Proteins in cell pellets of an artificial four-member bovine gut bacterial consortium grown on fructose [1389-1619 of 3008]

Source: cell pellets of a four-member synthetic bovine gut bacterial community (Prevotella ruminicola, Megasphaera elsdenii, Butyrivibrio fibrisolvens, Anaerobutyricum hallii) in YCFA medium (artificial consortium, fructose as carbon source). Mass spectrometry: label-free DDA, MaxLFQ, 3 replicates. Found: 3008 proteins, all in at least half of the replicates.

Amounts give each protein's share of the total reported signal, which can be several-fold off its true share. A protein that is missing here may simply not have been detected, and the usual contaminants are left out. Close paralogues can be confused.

• AVO74499.1 methylenetetrahydrofolate reductase from Megasphaera elsdenii: 87 ppm
• SHI28908.1 hypothetical protein SAMN02745229_02806 from Butyrivibrio fibrisolvens: 87 ppm
• AVO74301.1 (Fe-S)-binding protein from Megasphaera elsdenii: 87 ppm
• SHI23138.1 DNA gyrase subunit A from Butyrivibrio fibrisolvens: 87 ppm
• WP_021907837.1 30S ribosomal protein S5: 86 ppm
• WP_041386744.1 endonuclease/exonuclease/phosphatase family protein from Prevotella ruminicola: 86 ppm
• WP_013064051.1 (d)CMP kinase from Prevotella ruminicola: 86 ppm
• SHI13960.1 Protein of unknown function from Butyrivibrio fibrisolvens: 86 ppm
• SHI12994.1 UDPglucose 6-dehydrogenase from Butyrivibrio fibrisolvens: 86 ppm
• WP_013064617.1 peptide deformylase: 86 ppm
• AVO75030.1 ribosome silencing factor from Megasphaera elsdenii: 86 ppm
• SHI13895.1 hypothetical protein SAMN02745229_01656 from Butyrivibrio fibrisolvens: 86 ppm
• WP_041386276.1 M13 family metallopeptidase from Prevotella ruminicola: 86 ppm
• WP_013064667.1 proline--tRNA ligase: 85 ppm
• SHH94493.1 hypothetical protein SAMN02745229_01273 from Butyrivibrio fibrisolvens: 85 ppm
• AVO73737.1 redox-regulated ATPase YchF from Megasphaera elsdenii: 85 ppm
• WP_013064280.1 tagaturonate reductase: 85 ppm
• AVO74061.1 methionine--tRNA ligase from Megasphaera elsdenii: 85 ppm
• SHH68075.1 3'-5' exoribonuclease from Butyrivibrio fibrisolvens: 85 ppm
• SHI27143.1 small subunit ribosomal protein S11 from Butyrivibrio fibrisolvens: 84 ppm
• WP_013065334.1 hypothetical protein: 84 ppm
• WP_013064531.1 4-hydroxy-tetrahydrodipicolinate reductase from Prevotella ruminicola: 84 ppm
• SHI25858.1 fumarate hydratase subunit alpha from Butyrivibrio fibrisolvens: 84 ppm
• SHI04039.1 N-acylneuraminate cytidylyltransferase from Butyrivibrio fibrisolvens: 84 ppm
• SHI25453.1 glutamate N-acetyltransferase from Butyrivibrio fibrisolvens: 84 ppm
• AVO75439.1 phosphoribosylformylglycinamidine cyclo-ligase from Megasphaera elsdenii: 84 ppm
• WP_013065606.1 D-alanine--D-alanine ligase from Prevotella ruminicola: 84 ppm
• WP_013064825.1 UDP-3-O-(3-hydroxymyristoyl)glucosamine N-acyltransferase: 84 ppm
• AVO73695.1 bifunctional tRNA (adenosine(37)-N6)-threonylcarbamoyltransferase complex ATPase subunit type 1 TsaE/phosphotransferase from Megasphaera elsdenii: 84 ppm
• SHI12742.1 Chromosome segregation protein Spo0J, contains ParB-like nuclease domain from Butyrivibrio fibrisolvens: 84 ppm
• WP_013063528.1 aminoacyl-histidine dipeptidase from Prevotella ruminicola: 83 ppm
• SHH02520.1 ABC-2 type transport system ATP-binding protein from Butyrivibrio fibrisolvens: 83 ppm
• AVO75530.1 ATP-dependent protease ATPase subunit HslU from Megasphaera elsdenii: 83 ppm
• WP_013064349.1 RagB/SusD family nutrient uptake outer membrane protein from Prevotella ruminicola: 83 ppm
• SHI11636.1 Negative regulator of genetic competence, sporulation and motility from Butyrivibrio fibrisolvens: 83 ppm
• SHI47229.1 hypothetical protein SAMN02745229_03148 from Butyrivibrio fibrisolvens: 83 ppm
• AVO75333.1 riboflavin synthase from Megasphaera elsdenii: 83 ppm
• SHI26288.1 hypothetical protein SAMN02745229_02551 from Butyrivibrio fibrisolvens: 83 ppm
• SHI56946.1 PhoH-like ATPase from Butyrivibrio fibrisolvens: 83 ppm
• SHH54329.1 16S rRNA (cytosine1402-N4)-methyltransferase from Butyrivibrio fibrisolvens: 83 ppm
• AVO73845.1 arginine--tRNA ligase from Megasphaera elsdenii: 82 ppm
• WP_013063253.1 hypothetical protein from Prevotella ruminicola: 82 ppm
• SHI92655.1 transcriptional regulator, TetR family from Butyrivibrio fibrisolvens: 82 ppm
• SHI12912.1 4Fe-4S dicluster domain-containing protein from Butyrivibrio fibrisolvens: 82 ppm
• AVO75021.1 peptidase M23 from Megasphaera elsdenii: 82 ppm
• WP_013064110.1 lactate utilization protein from Prevotella ruminicola: 81 ppm
• SHJ09168.1 Phosphotransferase enzyme family protein from Butyrivibrio fibrisolvens: 81 ppm
• SHI03554.1 UDP-4-amino-4-deoxy-L-arabinose formyltransferase / UDP-glucuronic acid dehydrogenase (UDP-4-keto-hexauronic acid decarboxylating) from Butyrivibrio fibrisolvens: 81 ppm
• SHH82556.1 MoxR-like ATPase from Butyrivibrio fibrisolvens: 81 ppm
• SHI18868.1 GAF domain-containing protein from Butyrivibrio fibrisolvens: 81 ppm
• SHH48013.1 signal recognition particle subunit FFH/SRP54 (srp54) from Butyrivibrio fibrisolvens: 81 ppm
• AVO74586.1 pantetheine-phosphate adenylyltransferase from Megasphaera elsdenii: 81 ppm
• AVO74825.1 tryptophan--tRNA ligase from Megasphaera elsdenii: 81 ppm
• SHI23145.1 16S rRNA (guanine966-N2)-methyltransferase from Butyrivibrio fibrisolvens: 81 ppm
• SHH54367.1 MraZ protein from Butyrivibrio fibrisolvens: 80 ppm
• WP_013065181.1 peptidase C69 from Prevotella ruminicola: 80 ppm
• SHH48467.1 from Butyrivibrio fibrisolvens: 80 ppm
• WP_013063184.1 cell division protein FtsZ: 80 ppm
• SHI27649.1 from Butyrivibrio fibrisolvens: 80 ppm
• WP_033150890.1 cytidine deaminase: 80 ppm
• SHI25052.1 Acetyltransferase (GNAT) domain-containing protein from Butyrivibrio fibrisolvens: 80 ppm
• SHI34596.1 Guanylate kinase from Butyrivibrio fibrisolvens: 80 ppm
• WP_013064555.1 carboxylating nicotinate-nucleotide diphosphorylase: 80 ppm
• AVO73495.1 hydrogenase from Megasphaera elsdenii: 80 ppm
• WP_096241212.1 elongation factor G: 80 ppm
• SHI80460.1 putative ABC transport system ATP-binding protein from Butyrivibrio fibrisolvens: 80 ppm
• SHH41036.1 ribonucrease Y from Butyrivibrio fibrisolvens: 80 ppm
• WP_013065425.1 3-deoxy-manno-octulosonate cytidylyltransferase: 79 ppm
• SHI26057.1 CubicO group peptidase, beta-lactamase class C family from Butyrivibrio fibrisolvens: 79 ppm
• SHI58143.1 LD-carboxypeptidase LdcB, LAS superfamily from Butyrivibrio fibrisolvens: 79 ppm
• SHH83063.1 aspartate carbamoyltransferase from Butyrivibrio fibrisolvens: 79 ppm
• WP_013065670.1 glucuronate isomerase: 79 ppm
• SHI02844.1 NADH-FMN oxidoreductase RutF, flavin reductase (DIM6/NTAB) family from Butyrivibrio fibrisolvens: 79 ppm
• SHI52050.1 UDP-N-acetylmuramate dehydrogenase from Butyrivibrio fibrisolvens: 79 ppm
• SHH94768.1 prepilin-type N-terminal cleavage/methylation domain-containing protein from Butyrivibrio fibrisolvens: 79 ppm
• WP_013063521.1 alpha-N-arabinofuranosidase from Prevotella ruminicola: 79 ppm
• SHI53361.1 F-type H+-transporting ATPase subunit c from Butyrivibrio fibrisolvens: 79 ppm
• WP_013064641.1 hypothetical protein from Prevotella ruminicola: 79 ppm
• WP_013065558.1 lysine--tRNA ligase from Prevotella ruminicola: 79 ppm
• AVO74536.1 bifunctional pyr operon transcriptional regulator/uracil phosphoribosyltransferase PyrR from Megasphaera elsdenii: 79 ppm
• SHI11709.1 LPXTG-motif cell wall anchor domain-containing protein/fimbrial isopeptide formation D2 domain-containing protein from Butyrivibrio fibrisolvens: 79 ppm
• AVO73793.1 nickel-dependent lactate racemase from Megasphaera elsdenii: 79 ppm
• SHH55442.1 DNA-binding response regulator, OmpR family, contains REC and winged-helix (wHTH) domain from Butyrivibrio fibrisolvens: 79 ppm
• WP_013064433.1 exodeoxyribonuclease III from Prevotella ruminicola: 78 ppm
• WP_143040133.1 RagB/SusD family nutrient uptake outer membrane protein from Prevotella ruminicola: 78 ppm
• WP_013064500.1 ATP-binding cassette domain-containing protein: 78 ppm
• SHI46203.1 D-methionine transport system substrate-binding protein from Butyrivibrio fibrisolvens: 78 ppm
• WP_013064193.1 TrpB-like pyridoxal phosphate-dependent enzyme: 78 ppm
• SHJ01198.1 DNA-binding transcriptional regulator, LysR family from Butyrivibrio fibrisolvens: 77 ppm
• AVO74396.1 2-dehydropantoate 2-reductase from Megasphaera elsdenii: 77 ppm
• WP_049769120.1 alpha/beta hydrolase: 77 ppm
• SHI58950.1 Ribosomal protein L7Ae from Butyrivibrio fibrisolvens: 77 ppm
• AVO74459.1 capsular biosynthesis protein from Megasphaera elsdenii: 77 ppm
• SHJ06167.1 hypothetical protein SAMN02745229_04046 from Butyrivibrio fibrisolvens: 77 ppm
• WP_013063268.1 glycine dehydrogenase subunit 2 from Prevotella ruminicola: 77 ppm
• WP_013065192.1 succinate CoA transferase: 77 ppm
• WP_013064982.1 pyruvate kinase from Prevotella ruminicola: 76 ppm
• SHI56252.1 chromosomal replication initiator protein from Butyrivibrio fibrisolvens: 76 ppm
• AVO73719.1 50S ribosomal protein L28 from Megasphaera elsdenii: 76 ppm
• WP_013063841.1 F0F1 ATP synthase subunit alpha: 76 ppm
• SHI84498.1 4-hydroxy-3-methylbut-2-enyl diphosphate reductase from Butyrivibrio fibrisolvens: 76 ppm
• WP_005347549.1 50S ribosomal protein L18: 76 ppm
• WP_096241126.1 30S ribosomal protein S8 from Anaerobutyricum hallii: 76 ppm
• WP_013064026.1 UDP-N-acetylmuramate--L-alanine ligase from Prevotella ruminicola: 76 ppm
• AVO75406.1 thiamine pyridinylase from Megasphaera elsdenii: 76 ppm
• WP_013063878.1 peptide chain release factor 1: 76 ppm
• AVO73916.1 histidinol dehydrogenase from Megasphaera elsdenii: 76 ppm
• AVO75004.1 MBL fold metallo-hydrolase from Megasphaera elsdenii: 75 ppm
• WP_148214894.1 hypothetical protein from Prevotella ruminicola: 75 ppm
• SHH70846.1 ATP-dependent Clp protease ATP-binding subunit ClpX from Butyrivibrio fibrisolvens: 75 ppm
• WP_013063705.1 response regulator transcription factor: 75 ppm
• AVO74871.1 sulfurtransferase-like selenium metabolism protein YedF from Megasphaera elsdenii: 75 ppm
• WP_013064747.1 30S ribosomal protein S4: 75 ppm
• WP_013065058.1 cell division protein FtsA: 75 ppm
• WP_013064404.1 HD domain-containing protein: 75 ppm
• AVO73966.1 polysaccharide deacetylase from Megasphaera elsdenii: 74 ppm
• AVO73963.1 3-dehydroquinate synthase from Megasphaera elsdenii: 74 ppm
• SHI28357.1 Ig-like domain (group 2) from Butyrivibrio fibrisolvens: 74 ppm
• SHI27112.1 protein translocase subunit secY/sec61 alpha from Butyrivibrio fibrisolvens: 74 ppm
• SHI99385.1 hypothetical protein SAMN02745229_03947 from Butyrivibrio fibrisolvens: 74 ppm
• SHI23152.1 Phosphopantetheine adenylyltransferase from Butyrivibrio fibrisolvens: 74 ppm
• SHI93876.1 endoglucanase from Butyrivibrio fibrisolvens: 74 ppm
• AVO74152.1 diaminopimelate epimerase from Megasphaera elsdenii: 74 ppm
• WP_013064765.1 30S ribosomal protein S18: 74 ppm
• AVO73660.1 4Fe-4S dicluster domain-containing protein from Megasphaera elsdenii: 74 ppm
• WP_021907933.1 30S ribosomal protein S2: 73 ppm
• WP_013064721.1 phenylacetate--CoA ligase: 73 ppm
• WP_013064637.1 carbohydrate kinase from Prevotella ruminicola: 73 ppm
• WP_028907269.1 alanine--tRNA ligase: 73 ppm
• SHI96412.1 Membrane protease subunit, stomatin/prohibitin family, contains C-terminal Zn-ribbon domain from Butyrivibrio fibrisolvens: 73 ppm
• SHJ10832.1 probable phosphoglycerate mutase from Butyrivibrio fibrisolvens: 73 ppm
• SHJ04735.1 glutamate-5-semialdehyde dehydrogenase from Butyrivibrio fibrisolvens: 73 ppm
• AVO74120.1 nitrogen fixation protein NifH from Megasphaera elsdenii: 73 ppm
• AVO75026.1 glutamate-5-semialdehyde dehydrogenase from Megasphaera elsdenii: 73 ppm
• WP_013063615.1 transcription termination factor Rho from Prevotella ruminicola: 73 ppm
• SHH85093.1 putative aldouronate transport system permease protein from Butyrivibrio fibrisolvens: 73 ppm
• SHI11147.1 hypothetical protein SAMN02745229_01469 from Butyrivibrio fibrisolvens: 73 ppm
• AVO74790.1 D-alanine--D-alanine ligase from Megasphaera elsdenii: 73 ppm
• WP_013063553.1 polysaccharide biosynthesis protein from Prevotella ruminicola: 73 ppm
• SHI20726.1 ribosomal protein L11 methyltransferase from Butyrivibrio fibrisolvens: 72 ppm
• SHH13842.1 cystathione beta-lyase from Butyrivibrio fibrisolvens: 72 ppm
• SHH48393.1 ribosome biogenesis GTPase A from Butyrivibrio fibrisolvens: 72 ppm
• SHI13875.1 CTP synthase from Butyrivibrio fibrisolvens: 72 ppm
• SHI11560.1 large subunit ribosomal protein L20 from Butyrivibrio fibrisolvens: 72 ppm
• AVO74368.1 hypothetical protein C6362_05135 from Megasphaera elsdenii: 72 ppm
• AVO73603.1 type III-A CRISPR-associated protein Csm2 from Megasphaera elsdenii: 72 ppm
• WP_028902366.1 30S ribosomal protein S5: 72 ppm
• AVO73602.1 type III-A CRISPR-associated RAMP protein Csm3 from Megasphaera elsdenii: 71 ppm
• WP_013064526.1 bifunctional phosphoribosyl-AMP cyclohydrolase/phosphoribosyl-ATP diphosphatase HisIE: 71 ppm
• SHI16806.1 beta-N-acetylhexosaminidase from Butyrivibrio fibrisolvens: 71 ppm
• SHI15088.1 RNA polymerase primary sigma factor from Butyrivibrio fibrisolvens: 71 ppm
• WP_013063458.1 hypothetical protein: 71 ppm
• WP_041386050.1 glycosyl hydrolase from Prevotella ruminicola: 71 ppm
• SHI36343.1 RNA methyltransferase, TrmH family from Butyrivibrio fibrisolvens: 71 ppm
• SHI11772.1 from Butyrivibrio fibrisolvens: 71 ppm
• SHI17812.1 HDIG domain-containing protein from Butyrivibrio fibrisolvens: 71 ppm
• WP_013065143.1 hypothetical protein from Prevotella ruminicola: 71 ppm
• SHI84278.1 shikimate kinase from Butyrivibrio fibrisolvens: 71 ppm
• WP_013065348.1 NADH-quinone oxidoreductase subunit B from Prevotella ruminicola: 71 ppm
• SHI80781.1 MoxR-like ATPase from Butyrivibrio fibrisolvens: 71 ppm
• WP_013065295.1 OmpH family outer membrane protein from Prevotella ruminicola: 70 ppm
• SHI89980.1 SecD/SecF fusion protein from Butyrivibrio fibrisolvens: 70 ppm
• WP_041385868.1 endonuclease from Prevotella ruminicola: 70 ppm
• AVO74426.1 30S ribosomal protein S19 from Megasphaera elsdenii: 70 ppm
• WP_021906453.1 acyl-CoA dehydrogenase: 70 ppm
• AVO74538.1 dihydroxyacetone kinase subunit L from Megasphaera elsdenii: 70 ppm
• WP_013065636.1 50S ribosomal protein L17: 70 ppm
• SHI15358.1 two-component system, chemotaxis family, sensor kinase CheA from Butyrivibrio fibrisolvens: 70 ppm
• AVO74921.1 NADH-flavin reductase from Megasphaera elsdenii: 70 ppm
• AVO74250.1 serine/threonine protein phosphatase from Megasphaera elsdenii: 70 ppm
• SHI72552.1 Cell wall-associated hydrolase, NlpC family from Butyrivibrio fibrisolvens: 70 ppm
• SHH13067.1 conserved hypothetical protein, ribA/ribD-fused from Butyrivibrio fibrisolvens: 70 ppm
• WP_013064980.1 bifunctional 3-deoxy-7-phosphoheptulonate synthase/chorismate mutase type II: 70 ppm
• SHH46465.1 L-rhamnose isomerase from Butyrivibrio fibrisolvens: 70 ppm
• SHI20015.1 Cytidylate kinase from Butyrivibrio fibrisolvens: 69 ppm
• SHJ02962.1 Diadenosine tetraphosphate (Ap4A) hydrolase from Butyrivibrio fibrisolvens: 69 ppm
• SHI15774.1 mannonate dehydratase from Butyrivibrio fibrisolvens: 69 ppm
• SHH43197.1 TIGR03943 family protein from Butyrivibrio fibrisolvens: 69 ppm
• SHI53760.1 Lyzozyme M1 (1,4-beta-N-acetylmuramidase), GH25 family from Butyrivibrio fibrisolvens: 69 ppm
• SHI23166.1 N-acetylmuramoyl-L-alanine amidase from Butyrivibrio fibrisolvens: 69 ppm
• WP_013064727.1 L-arabinose isomerase from Prevotella ruminicola: 69 ppm
• WP_013064752.1 dTDP-4-dehydrorhamnose 3,5-epimerase from Prevotella ruminicola: 69 ppm
• SHI20070.1 dipeptidase from Butyrivibrio fibrisolvens: 69 ppm
• AVO73484.1 YlbF family regulator from Megasphaera elsdenii: 69 ppm
• WP_013063112.1 methylmalonyl-CoA mutase from Prevotella ruminicola: 69 ppm
• WP_013064169.1 pantoate--beta-alanine ligase from Prevotella ruminicola: 69 ppm
• SHI88619.1 UDP-N-acetylglucosamine 2-epimerase (non-hydrolysing) from Butyrivibrio fibrisolvens: 69 ppm
• SHI25440.1 N-acetyl-gamma-glutamyl-phosphate reductase from Butyrivibrio fibrisolvens: 68 ppm
• WP_013065317.1 bifunctional methylenetetrahydrofolate dehydrogenase/methenyltetrahydrofolate cyclohydrolase FolD from Prevotella ruminicola: 68 ppm
• WP_013064364.1 hypothetical protein: 68 ppm
• WP_005346657.1 ketol-acid reductoisomerase from Anaerobutyricum hallii: 68 ppm
• WP_096238951.1 enoyl-CoA hydratase from Anaerobutyricum hallii: 68 ppm
• AVO73946.1 desulfoferrodoxin from Megasphaera elsdenii: 68 ppm
• AVO75254.1 methenyltetrahydrofolate cyclohydrolase from Megasphaera elsdenii: 68 ppm
• SHI11478.1 Predicted transcriptional regulator from Butyrivibrio fibrisolvens: 68 ppm
• WP_041385948.1 DUF4981 domain-containing protein from Prevotella ruminicola: 68 ppm
• WP_041385624.1 M3 family metallopeptidase from Prevotella ruminicola: 68 ppm
• SHH03040.1 preprotein translocase subunit YajC from Butyrivibrio fibrisolvens: 68 ppm
• WP_041385603.1 serine/threonine-protein phosphatase: 67 ppm
• AVO74526.1 phosphoglucosamine mutase from Megasphaera elsdenii: 67 ppm
• AVO74403.1 iron hydrogenase from Megasphaera elsdenii: 67 ppm
• WP_013063867.1 AMP-binding protein from Prevotella ruminicola: 67 ppm
• SHI20028.1 branched-chain amino acid transport system ATP-binding protein from Butyrivibrio fibrisolvens: 67 ppm
• WP_013065467.1 S9 family peptidase from Prevotella ruminicola: 67 ppm
• AVO74940.1 NADP-dependent malic enzyme from Megasphaera elsdenii: 67 ppm
• SHI20021.1 branched-chain amino acid transport system ATP-binding protein from Butyrivibrio fibrisolvens: 67 ppm
• WP_013064311.1 shikimate dehydrogenase from Prevotella ruminicola: 67 ppm
• SHI25388.1 peptide chain release factor 1 from Butyrivibrio fibrisolvens: 67 ppm
• SHH69892.1 N-carbamoylputrescine amidase from Butyrivibrio fibrisolvens: 67 ppm
• CS3B02G186100.1: 67 ppm
• SHI24196.1 alanine racemase from Butyrivibrio fibrisolvens: 67 ppm
• WP_013064398.1 zinc-binding alcohol dehydrogenase family protein from Prevotella ruminicola: 66 ppm
• WP_013065330.1 winged helix-turn-helix transcriptional regulator: 66 ppm
• AVO74807.1 ATP-dependent Clp protease ATP-binding subunit ClpX from Megasphaera elsdenii: 66 ppm
• WP_013063637.1 ROK family protein from Prevotella ruminicola: 66 ppm
• AVO74900.1 tRNA threonylcarbamoyladenosine dehydratase from Megasphaera elsdenii: 66 ppm
• AVO74671.1 signal recognition particle protein from Megasphaera elsdenii: 66 ppm
• AVO74649.1 aspartate-semialdehyde dehydrogenase from Megasphaera elsdenii: 66 ppm
• WP_013064089.1 winged helix-turn-helix domain-containing protein from Prevotella ruminicola: 66 ppm
• AVO74648.1 4-hydroxy-tetrahydrodipicolinate reductase from Megasphaera elsdenii: 66 ppm
• SHI40120.1 beta-galactosidase from Butyrivibrio fibrisolvens: 66 ppm
• WP_148214888.1 carboxylesterase family protein from Prevotella ruminicola: 66 ppm
• WP_013064371.1 phenylalanine--tRNA ligase subunit alpha: 66 ppm
• AVO75062.1 dihydrolipoamide dehydrogenase from Megasphaera elsdenii: 66 ppm
• SHH69707.1 protein of unknown function from Butyrivibrio fibrisolvens: 66 ppm
• SHI85242.1 citrate synthase from Butyrivibrio fibrisolvens: 66 ppm
• WP_013064135.1 peptidylprolyl isomerase from Prevotella ruminicola: 66 ppm
• SHH88557.1 Protein of unknown function from Butyrivibrio fibrisolvens: 66 ppm
• WP_096238994.1 ornithine carbamoyltransferase: 65 ppm
• AVO75302.1 glutamate racemase from Megasphaera elsdenii: 65 ppm
• AVO74182.1 basic amino acid ABC transporter substrate-binding protein from Megasphaera elsdenii: 65 ppm